## Pseudomonas putida PP_0395 (Type IV piliation protein) [Q88QU1]

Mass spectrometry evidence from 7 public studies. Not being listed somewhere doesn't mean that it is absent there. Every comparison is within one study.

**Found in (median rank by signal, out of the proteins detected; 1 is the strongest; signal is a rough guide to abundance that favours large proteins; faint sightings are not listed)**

- cultured cells: #560 of 1800 (7 studies, 320 to 1100)

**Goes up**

- acetate vs glucose as carbon source, in Pseudomonas putida KT2440 wild-type strain cultures: 6.7× (n=3)
- glucose with acetate vs glucose alone, in Pseudomonas putida KT2440 wild-type strain cultures: 2.2× (n=3)
- evolved strain LSM1 vs parental strain JE3692, both in glucose minimal medium, in cells of engineered Pseudomonas putida KT2440 strains: 1.7× (n=4)
- 24 h vs 8 h in deepwell plates, in Pseudomonas putida KT2440 engineered strain 2595: 1.6× (n=3)
- 48 h vs 8 h in deepwell plates, in Pseudomonas putida KT2440 engineered strain 2595: 1.6× (n=3)
- 24 h vs 8 h in tubes, in Pseudomonas putida KT2440 engineered strain 2595: 1.8× (n=3)
- 48 h vs 8 h in tubes, in Pseudomonas putida KT2440 engineered strain 2595: 2.5× (n=3)

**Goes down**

- 1 g/L isoprenol vs no isoprenol, in Pseudomonas putida KT2440 carrying an empty vector: 2.2× (n=4)
- gacA E197K and fabB L77P double mutant vs parental strain, both grown in 100 mM acetate, in genome-reduced Pseudomonas putida KT2440 SEM1.4 cells grown on acetate minimal medium: 4× (n=4)